== Fam114a1, Protein Noxp20, Mus musculus ==

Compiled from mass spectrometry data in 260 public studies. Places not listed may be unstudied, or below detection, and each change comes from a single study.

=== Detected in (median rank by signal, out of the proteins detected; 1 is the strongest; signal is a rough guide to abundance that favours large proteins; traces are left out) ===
lung fibroblasts [no. 260 of 7100 (1 study)]
calvarial osteoblasts [no. 500 of 4800 (1 study)]
pericytes [no. 660 of 5000 (1 study)]
podocytes [no. 1000 of 7400 (1 study)]
sublingual gland [no. 770 of 3900 (1 study)]
intestinal crypts [no. 850 of 4100 (1 study)]
cancer-associated fibroblasts [no. 1000 of 5500 (1 study)]
cardiac endothelial cells [no. 660 of 2100 (1 study)]
skin fibroblasts [no. 1100 of 5400 (1 study)]
submandibular gland [no. 1000 of 3900 (1 study)]
Paneth cells (Mus musculus with Salmonella enterica) [no. 1100 of 4600 (1 study)]
3T3-L1 adipocytes [no. 940 of 3000 (1 study)]
C2C12 myoblasts [no. 720 of 1700 (1 study)]
lymph node fibroblastic reticular cells [no. 910 of 2800 (1 study)]
GT1-7 cells [no. 1100 of 3700 (1 study)]
pancreas [no. 1500 of 7000 (3 studies, 1300 to 1500)]
TtT/GF cells [no. 790 of 2000 (1 study)]
forepaw [no. 1100 of 3500 (1 study)]
Paneth cells [no. 1200 of 4600 (1 study)]
pancreatic islets [no. 1400 of 5900 (5 studies, 810 to 2900)]
left atrium [no. 1400 of 5500 (1 study)]
NIH-3T3 cells [no. 1300 of 4900 (7 studies, 680 to 2500)]
B16-F10 cells [no. 1700 of 7400 (1 study)]
right atrium [no. 1500 of 5500 (1 study)]
embryonic fibroblasts [no. 1500 of 5500 (23 studies, middle half 1200 to 2200)]
tenocytes [no. 1700 of 6200 (1 study)]
cortical astrocytes [no. 1800 of 6500 (1 study)]
fibroblasts [no. 1800 of 6400 (2 studies, 1200 to 2300)]
cardiac outflow tract [no. 1800 of 6200 (1 study)]
skeletal muscle [no. 1800 of 6500 (3 studies, 1400 to 4200)]
NCU10K cells [no. 1400 of 3600 (1 study)]
spinal cord macrophages [no. 2100 of 8400 (1 study)]
sciatic nerve [no. 1800 of 5500 (6 studies, 1000 to 2800)]
CLU177 cells [no. 1500 of 4100 (1 study)]
hepatocytes [no. 2100 of 7600 (3 studies, 870 to 5400)]
cochlea [no. 930 of 1500 (1 study)]
colon epithelial cells [no. 1900 of 5800 (4 studies, 1800 to 2500)]
lens fiber cells [no. 1200 of 2300 (1 study)]
kidney glomerulus [no. 2400 of 8800 (1 study)]
thoracic aorta [no. 2300 of 7900 (1 study)]
diaphragm [no. 2000 of 6100 (1 study)]
MIN6 cells [no. 1900 of 5600 (2 studies, 1700 to 2200)]
colonic mucus [no. 1000 of 1500 (1 study)]
intestine [no. 2300 of 7600 (3 studies, 1600 to 3100)]
large intestine [no. 2200 of 7300 (1 study)]
aorta [no. 1700 of 4000 (4 studies, 1100 to 2400)]
C2C12 myotubes [no. 1600 of 3700 (4 studies, 1100 to 4500)]
glomeruli [no. 2700 of 9700 (1 study)]
proximal colon [no. 2100 of 5900 (1 study)]
aortic arch [no. 1100 of 1700 (1 study)]
MEF cells [no. 2000 of 5100 (1 study)]
neural progenitor cells [no. 1400 of 2400 (1 study)]
distal colon [no. 2200 of 6000 (1 study)]
liver endothelial cells [no. 1800 of 4100 (1 study)]
C2C12 cells [no. 2200 of 6100 (2 studies, 1600 to 2800)]
paw skin [no. 2400 of 6900 (2 studies, 2000 to 2800)]
cecum [no. 1900 of 4200 (1 study)]
epididymal white adipose tissue [no. 2200 of 5500 (4 studies, 1700 to 3900)]
tendon [no. 1600 of 3000 (2 studies, 1200 to 2000)]
visceral adipose tissue [no. 2400 of 6300 (2 studies, 2300 to 2400)]
subcutaneous adipose tissue [no. 2400 of 6200 (2 studies, 2300 to 2400)]
aortic root [no. 1500 of 2400 (1 study)]
back skin [no. 1800 of 3600 (1 study)]
colon [no. 2000 of 3900 (9 studies, middle half 1600 to 2600)]
lens [no. 1800 of 3100 (2 studies, 1400 to 2200)]
stomach [no. 2800 of 7700 (3 studies, 1200 to 2900)]
nucleus pulposus [no. 2100 of 4300 (1 study)]
skin [no. 1700 of 2700 (3 studies, 880 to 3400)]
colon (Mus musculus with Citrobacter rodentium) [no. 2200 of 4700 (1 study)]
B16 cells [no. 2400 of 5600 (1 study)]
iKras PDAC cells [no. 2400 of 5100 (1 study)]
primary hepatocytes [no. 2400 of 4900 (2 studies, 1800 to 3000)]
liver [no. 2500 of 5300 (60 studies, middle half 2100 to 3000)]
Hepa 1-6 cells [no. 2700 of 6100 (2 studies, 2200 to 3200)]
primary myoblasts [no. 2700 of 6000 (1 study)]
peripheral nerve [no. 1900 of 2900 (1 study)]
Pfa1 embryonic fibroblasts [no. 1900 of 2800 (1 study)]
adipose tissue [no. 2900 of 6500 (1 study)]
spinal cord neural stem cells [no. 2700 of 5400 (1 study)]
AML12 cells [no. 2400 of 4100 (3 studies, 2300 to 4200)]
embryo head [no. 3200 of 7400 (1 study)]
mIMCD3 cells [no. 2800 of 5400 (1 study)]
colon epithelium (Mus musculus with Citrobacter rodentium) [no. 3000 of 6300 (1 study)]
liver sinusoidal endothelial cells [no. 3100 of 6500 (1 study)]
ovary [no. 3200 of 6900 (2 studies, 2800 to 3500)]
lung [no. 3100 of 6300 (13 studies, middle half 2100 to 3500)]
E0771 cells [no. 3000 of 6000 (1 study)]
dorsal root ganglion [no. 3700 of 8800 (2 studies)]
cultured microglia [no. 3400 of 7000 (1 study)]
subcutaneous white adipose tissue [no. 3200 of 6100 (3 studies, 2800 to 3300)]
heart [no. 3300 of 6500 (3 studies, 1900 to 4000)]
microglia [no. 3400 of 6700 (2 studies, 2900 to 3900)]
mammary xenograft tumor (Homo sapiens with Mus musculus) [no. 3800 of 8100 (1 study)]
bEnd.3 cells [no. 3100 of 5300 (2 studies, 2600 to 3600)]
LM3 cells [no. 3200 of 5800 (1 study)]
muscle stem cells [no. 3300 of 5900 (2 studies, 3200 to 3400)]
gonadal adipose tissue [no. 3500 of 6400 (1 study)]
neural stem cells [no. 2700 of 4000 (1 study)]
intestinal epithelial cells [no. 3700 of 7300 (1 study)]
spleen [no. 3900 of 7900 (6 studies, 2600 to 5300)]
lung tumor [no. 3300 of 5500 (1 study)]
brown adipose tissue [no. 3500 of 6000 (3 studies, 2700 to 3700)]
kidney medullary cells [no. 2900 of 4200 (1 study)]
glomerulus [no. 3600 of 6200 (2 studies, 3100 to 4000)]
ileum [no. 3500 of 6100 (1 study)]
brain endothelial cells [no. 3900 of 7200 (1 study)]
kidney [no. 4200 of 8200 (3 studies, 3100 to 4500)]
left ventricle [no. 3300 of 4900 (1 study)]
pancreatic cancer cells [no. 4000 of 7100 (1 study)]
CD8+ T cells [no. 4100 of 7700 (2 studies, 2900 to 5400)]
lung adenocarcinoma cells [no. 3600 of 5500 (1 study)]
heart left ventricle [no. 3400 of 5000 (1 study)]
small intestine epithelium [no. 3400 of 4900 (1 study)]
bone marrow [no. 4300 of 7600 (2 studies, 4200 to 4300)]
ML-1 cells [no. 4100 of 7100 (1 study)]
gonadal white adipocytes [no. 4300 of 7600 (1 study)]
right ventricle [no. 3500 of 5100 (1 study)]
bone marrow-derived macrophages [no. 4400 of 7800 (1 study)]
NSC-34 cells [no. 4200 of 6300 (1 study)]
testis [no. 5300 of 9600 (2 studies, 4800 to 5900)]
brain [no. 4600 of 7000 (2 studies, 2400 to 6800)]
N9 microglia [no. 4400 of 6300 (1 study)]
spermatogonia [no. 4700 of 7300 (1 study)]
thymus [no. 5000 of 7900 (2 studies, 4800 to 5100)]
small intestine [no. 4700 of 6900 (1 study)]
peritoneal macrophages [no. 4700 of 6800 (1 study)]
spinal cord stem cell cultures [no. 5300 of 7700 (1 study)]
thalamus [no. 6000 of 8800 (1 study)]
hepatoma cells [no. 6000 of 8600 (1 study)]

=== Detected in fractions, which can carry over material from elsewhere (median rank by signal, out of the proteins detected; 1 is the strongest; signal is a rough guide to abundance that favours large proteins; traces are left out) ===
embryonic fibroblasts, cytoplasm [no. 300 of 2000 (1 study)]
primary myoblasts, cytoplasm [no. 480 of 3800 (1 study)]
tail tendon, soluble fraction [no. 760 of 2500 (1 study)]
embryonic fibroblasts, membranes [no. 940 of 3700 (1 study)]
GT1-7 cells, light organelle pellet [no. 940 of 3500 (1 study)]

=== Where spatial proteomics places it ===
cytoplasm [liver]

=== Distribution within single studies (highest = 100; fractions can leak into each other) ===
left atrium 100, right atrium 98, left ventricle 12, right ventricle 5
cultured microglia 100, BV-2 cells 7, microglia 4
liver 100, kidney 33, brain 30
large intestine 100, stomach 75, liver 63, subcutaneous white adipose tissue 60, down to brain 21
sciatic nerve 100, paw skin 93, dorsal root ganglion 65

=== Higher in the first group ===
brown adipose tissue of adult male C57BL/6J mice | diet-induced obesity (high-fat diet) vs normal chow control | 2.1× (n=6)
C2C12 mouse myoblast cell lysates | Igf2 GGCT motif deletion vs wild type | 1.6×
cochleae of male BALB/c mice vs cochleae of adult male BALB/c mice | neonatal vs normal-hearing adult | 2.6× (n=3)
mouse EPP2 pancreatic cancer cells with doxycycline-induced Cas9 | 50 nM rapamycin (40 h) vs DMSO in control cells | 1.7× (n=5)
mouse EPP2 pancreatic cancer cells with doxycycline-induced Cas9 | Ctu1 knockout vs control, both with 50 nM rapamycin | 1.5× (n=5)
mouse EPP2 pancreatic cancer cells with doxycycline-induced Cas9 | 50 nM rapamycin (40 h) vs DMSO in Ctu1 knockout cells | 2.4× (n=5)
mouse EPP2 pancreatic cancer cells with doxycycline-induced Cas9 | 50 nM rapamycin (40 h) vs DMSO in Elp3 knockout cells | 2× (n=5)
whole lenses of postnatal day 1 C57BL/6J mice vs whole lenses of embryonic day 15.5 C57BL/6J mice | postnatal day 1 vs embryonic day 15.5, wild type | 1.5× (n=3)
livers of adult female mice after 24 h fasting | hepatocyte Tsc1 knockout with RagA GTP vs wild type | 1.3× (n=4)
liver of mice | advanced NASH (fibrotic) vs normal | 1.8× (n=8)
cytoplasmic fraction of livers from 3-month-old C57BL/6 mice | hepatocyte-specific Atg7 knockout vs control | 2.4×
cytoplasmic fraction of livers from 3-month-old C57BL/6 mice | hepatocyte Atg7 knockout with p62 S351A vs control | 2×
mouse macrophages in culture | Neisseria OMVs (50 µg/mL, 24 h) vs PBS | 2.2× (n=3)
mouse MH22a hepatoma cells | tirapazamine-resistant subline (kept in 5 µM tirapazamine) vs parental line | 1.3× (n=3)
right ventricle of mice | Pkp2 conditional knockout vs control | 1.4× (n=5)
visceral white adipose tissue of adult male C57BL/6 mice | high-fat diet vs control diet | 2.2× (n=6)
visceral white adipose tissue of adult male C57BL/6 mice | high-fat diet in low responders vs control diet | 2.4× (n=6)

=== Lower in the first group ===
membrane fraction of bone marrow cells from INR leukemic mice co-cultured with bone marrow endothelial cells | Compound 27 Elovl1 inhibitor (7 days) vs vehicle | 2× (n=3)
EpCAM+ colonic epithelial cells sorted from distal colon of C57BL/6 mice | CRM12 C. rodentium-attached cells (6 dpi) vs uninfected | 1.3× (n=3)
mouse embryonic fibroblasts and early iPSC colonies during reprogramming with Yamanaka factors | CYLD-deficient vs wild-type, day 4 of reprogramming | 2.5× (n=3)
immortalized mouse embryonic fibroblasts | Lonp1 siRNA knockdown (48 h) vs non-targeting siRNA | 1.6× (n=3)
epididymal visceral white adipose tissue of mice | 4 weeks high-fat diet then 4 weeks chow vs 8 weeks regular chow | 1.6× (n=5)
kidney of C57BL/6J mice | 4 weeks vs 1 week of age | 2.4× (n=10)
whole lenses of postnatal day 1 C57BL/6J mice | K6W-Ub transgenic vs wild type, at postnatal day 1 | 1.6× (n=3)
liver of C57BL/6J mice | 4 weeks vs 1 week of age | 1.6× (n=10)
mouse embryonic fibroblast (MEF) cells | osmotic stress (sucrose 450 mosm/L, 24 h) vs control medium, both mock transfected | 2.1× (n=5)
mouse embryonic fibroblast (MEF) cells | osmotic stress (sucrose 450 mosm/L, 24 h) vs control medium, both Bpgm knockdown | 3.2× (n=5)
mouse NIH-3T3 fibroblasts | valinomycin vs vehicle | 3.4× (n=3)
mouse NIH/3T3 fibroblasts | cycloheximide vs control | 1.5× (n=4)
NIH3T3 mouse fibroblast stable clones expressing human Erk1 | Erk1 R84H vs wild-type Erk1, day 1 | 1.5× (n=3)
pancreatic islets of female mice | beta-cell Vps41 knockout vs floxed control | 1.7× (n=3)
paw skin (dermis and epidermis) of C57BL/6J mice | 14-week-old vs 4-week-old females | 1.8× (n=4)
primary hepatocytes isolated from liver of adult male C57BL/6NTac mice and 2D-cultured vs liver of adult male C57BL/6NTac mice | 24 h 2D culture of primary hepatocytes vs whole liver | 3× (n=8)

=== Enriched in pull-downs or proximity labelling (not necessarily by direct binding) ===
streptavidin pull-downs of BirA*-fusion proximity labeling in mouse embryonic fibroblasts (MEFs) | BirA*-Roquin-1 pull-down vs BirA* alone | 77× (n=4)

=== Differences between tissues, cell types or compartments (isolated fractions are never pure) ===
Mus musculus | dorsal spinal cord vs dorsal root ganglia | quantified only in DRG (n=6)
Mus musculus nuclear extract | kidney vs liver, ZT7 | 1.8× lower (n=3)
Mus musculus nuclear extract | kidney vs liver, ZT10 | 3× lower (n=3)
heart tissue of mice | left atrium vs left ventricle | 8.1× higher (n=3)
Mus musculus | liver vs brain | 3.3× higher (n=2)
heart tissue of mice | right atrium vs right ventricle | 12× higher (n=3)

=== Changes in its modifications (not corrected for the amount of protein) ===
S121 and/or S122 phosphorylation (Q9D281): mouse 3T3-L1 adipocytes differentiated in culture | dexamethasone vs untreated, both unstimulated | 3.2× higher (n=4)
S121 and/or S122 phosphorylation (Q9D281): mouse 3T3-L1 adipocytes differentiated in culture | TNF vs untreated, both unstimulated | 3.3× higher (n=4)
S132 phosphorylation (Q9D281): ULK1/ULK2 double knockout mouse embryonic fibroblasts | human ULK1 re-expression vs vector control, both starved in HBSS | 4.7× higher (n=5)
S262 phosphorylation (Q9D281): embryonic hearts of E13.5 mice | Dp1Tyb (three Dyrk1a copies) vs Dp1Tyb with Dyrk1a reduced to two copies | 1.6× higher (n=5)
S262 phosphorylation (Q9D281): mouse NIH3T3 cell clones stably expressing human Erk1 | BVD-523 vs no inhibitor, Erk1 R84S, day 3 | 5× lower (n=3)
S264 phosphorylation (Q9D281): embryonic hearts of E13.5 mice | Dp1Tyb (three Dyrk1a copies) vs Dp1Tyb with Dyrk1a reduced to two copies | 1.6× higher (n=5)
S362 phosphorylation (Q9D281): mouse 3T3-L1 adipocytes differentiated in culture | TNF vs untreated, both insulin-stimulated | 2.1× higher (n=4)
S362 phosphorylation (Q9D281): ULK1/ULK2 double knockout mouse embryonic fibroblasts | human ULK1 re-expression vs vector control, both starved in HBSS | 8.9× higher (n=5)
T186 phosphorylation (Q9D281): mouse 3T3-L1 adipocytes differentiated in culture | insulin (100 nM, 10 min) vs no insulin, in antimycin A-treated cells | 3× higher (n=4)
T186 phosphorylation (Q9D281): mouse 3T3-L1 adipocytes differentiated in culture | TNF vs untreated, both insulin-stimulated | 2× higher (n=4)
T197 phosphorylation (Q9D281): mouse 3T3-L1 adipocytes differentiated in culture | dexamethasone vs untreated, both insulin-stimulated | 1.5× lower (n=4)
T197 phosphorylation (Q9D281): liver of mice | long-acting glucagon analogue vs vehicle, chow diet | 1.7× lower (n=4)